**CHLRE_07g328200v5, PsbP C-terminal domain-containing protein in Chlamydomonas reinhardtii**

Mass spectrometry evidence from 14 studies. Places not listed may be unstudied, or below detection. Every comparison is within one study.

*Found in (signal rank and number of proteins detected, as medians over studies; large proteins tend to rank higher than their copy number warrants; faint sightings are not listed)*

  cultured cells  no. 820 of 2600 (12 studies, middle half 600 to 860)

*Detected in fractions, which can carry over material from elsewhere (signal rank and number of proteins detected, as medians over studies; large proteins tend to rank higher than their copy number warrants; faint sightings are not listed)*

  cultured cells, membranes  no. 480 of 1800 (1 study)
  cultured cells, thylakoids  no. 660 of 2200 (1 study)